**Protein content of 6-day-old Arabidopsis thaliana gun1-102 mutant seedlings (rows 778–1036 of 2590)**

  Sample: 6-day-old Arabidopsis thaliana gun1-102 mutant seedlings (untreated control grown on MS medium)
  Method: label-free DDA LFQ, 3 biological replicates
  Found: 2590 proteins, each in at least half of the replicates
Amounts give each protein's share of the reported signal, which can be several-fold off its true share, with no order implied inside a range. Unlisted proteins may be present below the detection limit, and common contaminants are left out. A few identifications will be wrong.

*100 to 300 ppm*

| gene name | name |
| --- | --- |
| ACCT2 | Acetyl-CoA acetyltransferase 2 |
| ACT3/ACT1 | Actin-3 |
| ACX1 | Peroxisomal acyl-coenzyme A oxidase 1 |
| ACX3 | Acyl-coenzyme A oxidase 3, peroxisomal |
| ACX4 | Acyl-coenzyme A oxidase 4, peroxisomal |
| AER | NADPH-dependent oxidoreductase 2-alkenal reductase |
| AHASS1 | Acetolactate synthase small subunit 1, chloroplastic |
| AHB1 | Anaerobic nitrite reductase AHB1 |
| AKR2B | Ankyrin repeat domain-containing protein 2B |
| ALBA1 | Alba DNA/RNA-binding protein |
| ALDH10A8 | Aminoaldehyde dehydrogenase ALDH10A8, chloroplastic |
| ALDH12A1 | Delta-1-pyrroline-5-carboxylate dehydrogenase 12A1, mitochondrial |
| ALDH5F1 | Succinate-semialdehyde dehydrogenase, mitochondrial |
| ALDH7B4 | Aldehyde dehydrogenase family 7 member B4 |
| ALEU | Thiol protease aleurain |
| ALS | Acetolactate synthase, chloroplastic |
| ANN4 | Annexin D4 |
| APE1 | Acclimation of photosynthesis to environment |
| APG | GDSL esterase/lipase APG |
| APT1 | Adenine phosphoribosyltransferase 1, chloroplastic |
| At1g10590 | At1g10590/F20B24_1 |
| At1g12230 | transaldolase |
| At1g16350 | Inosine-5'-monophosphate dehydrogenase 2 |
| At1g18070 | Eukaryotic peptide chain release factor GTP-binding subunit |
| At1g22410 | Phospho-2-dehydro-3-deoxyheptonate aldolase |
| At1g42960 | Inner membrane localized protein |
| At1g62020 | Coatomer subunit alpha-1 |
| At1g66430 | Probable fructokinase-6, chloroplastic |
| At1g68590 | Small ribosomal subunit protein cS23z |
| At1g74260 | Probable phosphoribosylformylglycinamidine synthase, chloroplastic/mitochondrial |
| At2g19940 | Probable N-acetyl-gamma-glutamyl-phosphate reductase, chloroplastic |
| At2g20360 | NADH dehydrogenase [ubiquinone] 1 alpha subcomplex subunit 9, mitochondrial |
| At2g25970 | F17H15.1/F17H15.1 |
| At2g34040 | Apoptosis inhibitory protein 5 (API5) |
| At2g40660 | Nucleic acid-binding, OB-fold-like protein |
| At2g44790 | Uclacyanin-2 |
| AT2S2 | 2S seed storage protein 2 |
| At3g02760 | Histidine--tRNA ligase, cytoplasmic |
| At3g11930 | Adenine nucleotide alpha hydrolases-like superfamily protein |
| At3g12390 | Nascent polypeptide-associated complex subunit alpha-like protein 1 |
| At3g13860 | Chaperonin CPN60-like 2, mitochondrial |
| At3g15360 | Thioredoxin M4, chloroplastic |
| At3g17020 | AT3g17020/K14A17_14 |
| At3g52990 | Pyruvate kinase |
| At3g62530 | ARM repeat superfamily protein |
| At4g02530 | Thylakoid lumenal 16.5 kDa protein, chloroplastic |
| At4g28440 | Uncharacterized protein At4g28440 |
| At4g30010 | AT4g30010/F6G3_40 |
| At5g05010 | Coatomer subunit delta |
| At5g10920 | Argininosuccinate lyase, chloroplastic |
| At5g13980 | Probable alpha-mannosidase At5g13980 |
| At5g14910 | AT5g14910/F2G14_30 |
| At5g24490 | 30S ribosomal protein |
| At5g26710 | Glutamate--tRNA ligase, cytoplasmic |
| At5g47190 | Large ribosomal subunit protein bL19cy |
| At5g48480 | Uncharacterized protein At5g48480 |
| At5g61510 | Probable quinone oxidoreductase |
| At5g63680 | Pyruvate kinase |
| At5g66530 | glucose-6-phosphate 1-epimerase |
| AXX17_At2g35990 | EMB2799 |
| AXX17_At3g54180 | Rhodanese domain-containing protein |
| AXX17_At4g23330 | GST C-terminal domain-containing protein |
| AXX17_At5g24570 | Protein RETICULATA-RELATED 1, chloroplastic |
| BETAB-AD | Beta-adaptin-like protein B |
| BIG5 | Brefeldin A-inhibited guanine nucleotide-exchange protein 5 |
| BRR2A | DExH-box ATP-dependent RNA helicase DExH12 |
| CAP1 | Cyclase-associated protein 1 |
| CARA | Carbamoyl phosphate synthase small chain, chloroplastic |
| CAS | Exportin-2 |
| CBR2 | NADH-cytochrome b5 reductase-like protein |
| CBSX3 | CBS domain-containing protein CBSX3, mitochondrial |
| CGR2 | Probable pectin methylesterase CGR2 |
| CGS1 | Cystathionine gamma-synthase 1, chloroplastic |
| CHC1 | Clathrin heavy chain 1 |
| CHI1 | Chalcone--flavanone isomerase 1 |
| CLPP5 | ATP-dependent Clp protease proteolytic subunit 5, chloroplastic |
| CLPR1 | ATP-dependent Clp protease proteolytic subunit-related protein 1, chloroplastic |
| CLPT1 | ATP-dependent Clp protease ATP-binding subunit CLPT1, chloroplastic |
| COX2 | Cytochrome c oxidase subunit 2 |
| COX6B-1 | Cytochrome c oxidase subunit 6b-1 |
| CSY4 | Citrate synthase 4, mitochondrial |
| CURT1B | Protein CURVATURE THYLAKOID 1B, chloroplastic |
| CYC1-1 | Cytochrome c1 1, heme protein, mitochondrial |
| CYN | Cyanate hydratase |
| CYP19-3 | Peptidyl-prolyl cis-trans isomerase CYP19-3 |
| CYP20-1 | Peptidyl-prolyl cis-trans isomerase CYP20-1 |
| CYP38 | Peptidyl-prolyl cis-trans isomerase CYP38, chloroplastic |
| CYS1 | Cysteine proteinase inhibitor 1 |
| CYTB5-E | Cytochrome b5 isoform E |
| CYTC-1 | Cytochrome c-1 |
| DAPF | Diaminopimelate epimerase, chloroplastic |
| DBP | Remorin |
| DEGP2 | Protease Do-like 2, chloroplastic |
| DHAR2 | Glutathione S-transferase DHAR2 |
| DHAR3 | Glutathione S-transferase DHAR3, chloroplastic |
| DHS2 | Phospho-2-dehydro-3-deoxyheptonate aldolase 2, chloroplastic |
| DIT2-1 | Dicarboxylate transporter 2.1, chloroplastic |
| DVR | Divinyl chlorophyllide a 8-vinyl-reductase, chloroplastic |
| E1 ALPHA | Pyruvate dehydrogenase E1 component subunit alpha-1, mitochondrial |
| EMB2360 | Glutathione reductase, chloroplastic |
| EMB3004 | Bifunctional 3-dehydroquinate dehydratase/shikimate dehydrogenase, chloroplastic |
| EMB86 | Alanine--tRNA ligase, chloroplastic/mitochondrial |
| ENODL2 | Early nodulin-like protein 2 |
| ERF1-2 | Eukaryotic peptide chain release factor subunit 1-2 |
| ESM1 | GDSL esterase/lipase ESM1 |
| F14P3.15 | Eukaryotic translation initiation factor 3 subunit M |
| F25A4.12 | F25A4.12 protein |
| F28N24.2 | Uncharacterized protein F28N24.2 |
| F5A13.5 | Putative pectinesterase |
| F9D12.8 | F9D12.8 protein |
| FBA5 | Fructose-bisphosphate aldolase 5, cytosolic |
| FER1 | Ferritin-1, chloroplastic |
| FIP | AT5g02160 |
| FKBP15-2 | Peptidyl-prolyl cis-trans isomerase FKBP15-2 |
| FLA2 | Fasciclin-like arabinogalactan protein 2 |
| FMT | Clustered mitochondria protein |
| FNRL | F9L1.8 protein |
| FPS1 | Farnesyl pyrophosphate synthase 1, mitochondrial |
| FTSZ1 | Cell division protein FtsZ homolog 1, chloroplastic |
| FTSZ2-1 | Cell division protein FtsZ homolog 2-1, chloroplastic |
| G6PD2 | Glucose-6-phosphate 1-dehydrogenase 2, chloroplastic |
| GDPDL3 | Glycerophosphodiester phosphodiesterase GDPDL3 |
| GLPK | Glycerol kinase |
| GLU2 | Ferredoxin-dependent glutamate synthase 2, chloroplastic |
| GLYR2 | Glyoxylate/succinic semialdehyde reductase 2, chloroplastic |
| GPX1 | Phospholipid hydroperoxide glutathione peroxidase 1, chloroplastic |
| GRXC2 | Glutaredoxin-C2 |
| GSL-OH | Probable 2-oxoacid dependent dioxygenase |
| GWD1 | Alpha-glucan water dikinase 1, chloroplastic |
| HACL | 2-hydroxyacyl-CoA lyase |
| HDT2 | Histone deacetylase HDT2 |
| HISN4 | Imidazole glycerol phosphate synthase hisHF, chloroplastic |
| HSP90-6 | Heat shock protein 90-6, mitochondrial |
| IBI1 | Aspartate--tRNA ligase 2, cytoplasmic |
| IDH1 | Isocitrate dehydrogenase [NAD] regulatory subunit 1, mitochondrial |
| IMDH2 | 3-isopropylmalate dehydrogenase 2, chloroplastic |
| KCR1 | Very-long-chain 3-oxoacyl-CoA reductase 1 |
| KIN2 | Stress-induced protein KIN2 |
| KTI5 | Kunitz trypsin inhibitor 5 |
| LAP2 | Leucine aminopeptidase 2, chloroplastic |
| LHCB1.3 | Chlorophyll a-b binding protein 1, chloroplastic |
| MEC18.18 | Aha1 domain-containing protein |
| MEE59 | AT4g37300/C7A10_60 |
| MLP34 | MLP-like protein 34 |
| MLS | Malate synthase |
| MQD19.19 | Aluminum induced protein with YGL and LRDR motifs |
| MSRB2 | Peptide methionine sulfoxide reductase B2, chloroplastic |
| NAD-ME2 | NAD-dependent malic enzyme 2, mitochondrial |
| NOP5-2 | Probable nucleolar protein 5-2 |
| NRS/ER | Bifunctional dTDP-4-dehydrorhamnose 3,5-epimerase/dTDP-4-dehydrorhamnose reductase |
| NTF2B | Nuclear transport factor 2B |
| OBAP1A | Oil body-associated protein 1A |
| OPR1 | 12-oxophytodienoate reductase 1 |
| OTC | Ornithine transcarbamylase, chloroplastic |
| OVA6 | Proline--tRNA ligase, chloroplastic/mitochondrial |
| OXP1 | 5-oxoprolinase 1 |
| P5CSA | Delta-1-pyrroline-5-carboxylate synthase A |
| PAA2 | Proteasome subunit alpha type-6-B |
| PAD1 | Proteasome subunit alpha type-7-A |
| PAP13 | Probable plastid-lipid-associated protein 13, chloroplastic |
| PAP6 | Plastid-lipid-associated protein 6, chloroplastic |
| PBC1 | Proteasome subunit beta type-3-A |
| PBD2 | Proteasome subunit beta type-2-B |
| PDH-E1 BETA | Pyruvate dehydrogenase E1 component subunit beta-2, chloroplastic |
| PDX13 | Pyridoxal 5'-phosphate synthase subunit PDX1.3 |
| PER27 | Peroxidase 27 |
| PER3 | Peroxidase 3 |
| PER44 | Peroxidase 44 |
| PGD1 | 6-phosphogluconate dehydrogenase, decarboxylating 1, chloroplastic |
| PGRL1A | PGR5-like protein 1A, chloroplastic |
| PHOT1 | Phototropin-1 |
| PIP2-2 | Aquaporin PIP2-2 |
| PIP2-6 | Probable aquaporin PIP2-6 |
| PLAT1 | PLAT domain-containing protein 1 |
| PLC2 | Phosphoinositide phospholipase C 2 |
| PNP1 | Polyribonucleotide nucleotidyltransferase 1, chloroplastic |
| PP2A4 | Serine/threonine-protein phosphatase PP2A-4 catalytic subunit |
| PPDK | Pyruvate, phosphate dikinase 1, chloroplastic |
| PPI1 | Proton pump-interactor 1 |
| PPOX1 | Protoporphyrinogen oxidase 1, chloroplastic |
| PRF1 | Profilin-1 |
| PRF2 | Profilin-2 |
| PRS4 | Ribose-phosphate pyrophosphokinase 4 |
| PSAE2 | Photosystem I reaction center subunit IV B, chloroplastic |
| PSL5 | Probable glucan 1,3-alpha-glucosidase |
| PSRP5 | Large ribosomal subunit protein cL37 |
| PXM16 | Insulin-degrading enzyme-like 1, peroxisomal |
| PYRE-F | Uridine 5'-monophosphate synthase |
| QCR7-1 | Cytochrome b-c1 complex subunit 7-1, mitochondrial |
| RABD2C | Ras-related protein RABD2c |
| RABE1C | Ras-related protein RABE1c |
| RABG3F | Ras-related protein RABG3f |
| RABH1B/RABH1E | Ras-related protein RABH1b |
| RAD23D | Ubiquitin receptor RAD23d |
| RAF1.1 | Rubisco accumulation factor 1.1, chloroplastic |
| RANBP1A | Ran-binding protein 1 homolog a |
| RBG2 | Glycine-rich RNA-binding protein 2, mitochondrial |
| RGGB | RGG repeats nuclear RNA binding protein B |
| RH37 | DEAD-box ATP-dependent RNA helicase 37 |
| RH38 | DEAD-box ATP-dependent RNA helicase 38 |
| RHD3 | Protein ROOT HAIR DEFECTIVE 3 |
| RNJ | Ribonuclease J |
| RPL13D | Large ribosomal subunit protein eL13x |
| RPL17 | Large ribosomal subunit protein bL17c |
| rpl22 | Large ribosomal subunit protein uL22c |
| RPL24 | Large ribosomal subunit protein uL24c |
| RPL28C | Large ribosomal subunit protein eL28y |
| RPL30C/RPL30A | Large ribosomal subunit protein eL30x |
| RPL38A | Large ribosomal subunit protein eL38z/eL38y |
| RPN10 | 26S proteasome non-ATPase regulatory subunit 4 homolog |
| RPN11 | 26S proteasome non-ATPase regulatory subunit 14 homolog |
| RPN12A | 26S proteasome non-ATPase regulatory subunit 8 homolog A |
| RPN8A | 26S proteasome non-ATPase regulatory subunit 7 homolog A |
| RPS10 | Small ribosomal subunit protein uS10c |
| RPS11C | Small ribosomal subunit protein uS17x |
| rps15 | Small ribosomal subunit protein uS15c |
| RPS17 | Small ribosomal subunit protein uS17c |
| RPS19A | Small ribosomal subunit protein eS19z |
| rps2 | Small ribosomal subunit protein uS2c |
| RPS24B | Small ribosomal subunit protein eS24y |
| RPS26C | Small ribosomal subunit protein eS26x |
| SAL1 | 3'(2'),5'-bisphosphate nucleotidase 1 |
| SAM1 | S-adenosylmethionine synthase 1 |
| SAM2 | S-adenosylmethionine synthase 2 |
| SAR1A | Small COPII coat GTPase SAR1A |
| SCP2 | Sterol carrier protein 2 |
| SDH | Sorbitol dehydrogenase |
| SECA1 | Protein translocase subunit SECA1, chloroplastic |
| SHM3 | Serine hydroxymethyltransferase 3, chloroplastic |
| SOT16 | Cytosolic sulfotransferase 16 |
| SPDSYN1 | Spermidine synthase 1 |
| SPP | Stromal processing peptidase, chloroplastic |
| STR1 | Thiosulfate/3-mercaptopyruvate sulfurtransferase 1, mitochondrial |
| T12C14_60 | Carbohydrate-binding-like fold |
| T5J17.130 | DnaJ-like protein |
| T6H22.14 | Obg-like ATPase 1 |
| TGH | G patch domain-containing protein TGH |
| TIC40 | Protein TIC 40, chloroplastic |
| TIC62 | Protein TIC 62, chloroplastic |
| TIF3H1 | Eukaryotic translation initiation factor 3 subunit H |
| TIL | Temperature-induced lipocalin-1 |
| TL17 | Thylakoid lumenal 17.4 kDa protein, chloroplastic |
| TRN1 | Transportin-1 |
| TUBA3/TUBA5 | Tubulin alpha-3 chain |
| TUBB4 | Tubulin beta-4 chain |
| TUBB6 | Tubulin beta-6 chain |
| TUBB7 | Tubulin beta-7 chain |
| TUBB9 | Tubulin beta-9 chain |
| TWN2 | Valine--tRNA ligase, mitochondrial 1 |
| UBP12 | Ubiquitin C-terminal hydrolase 12 |
| UCR1-1/UCR1-2 | Cytochrome b-c1 complex subunit Rieske-1, mitochondrial |
| UGP1 | UTP--glucose-1-phosphate uridylyltransferase 1 |
| VCS | Enhancer of mRNA-decapping protein 4 |
| VIPP1 | Membrane-associated protein VIPP1, chloroplastic |
| VLN2 | Villin-2 |
| VLN3 | Villin-3 |
| XYLA | Xylose isomerase |
| ZDS1 | Zeta-carotene desaturase, chloroplastic/chromoplastic |
| ZW9 | At1g58270/F19C14_8 |